== Ixodes ricinus V5IJF2 (Uncharacterized protein) ==

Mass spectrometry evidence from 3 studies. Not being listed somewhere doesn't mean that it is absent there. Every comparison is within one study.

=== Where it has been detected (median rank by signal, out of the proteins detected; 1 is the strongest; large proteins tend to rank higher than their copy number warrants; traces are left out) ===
midgut — rank 450 of 820 (3 studies, 290 to 460)

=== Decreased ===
midgut of adult female Ixodes ricinus ticks | 3 days of feeding vs unfed | quantified only in Unfed (n=3)
midgut of adult female Ixodes ricinus ticks | 5 days of feeding vs unfed | quantified only in Unfed (n=3)
midgut of adult female Ixodes ricinus ticks | 11 days after detachment vs unfed | quantified only in Unfed (n=3)